Ddrgk1 (DDRGK domain-containing protein 1), Drosophila melanogaster

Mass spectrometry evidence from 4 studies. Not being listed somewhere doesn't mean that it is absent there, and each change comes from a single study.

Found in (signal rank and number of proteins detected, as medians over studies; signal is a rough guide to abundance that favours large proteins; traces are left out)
- male accessory gland | rank 790 of 1500 (1 study)
- larva | rank 1900 of 5100 (2 studies)
- prepupa | rank 2300 of 6900 (1 study)
- midgut | rank 1500 of 2400 (1 study)

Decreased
- fat body of third instar Drosophila melanogaster larvae | POLγ exonuclease-deficient mtDNA mutator vs tamas wild-type control | 1.9x (n=4)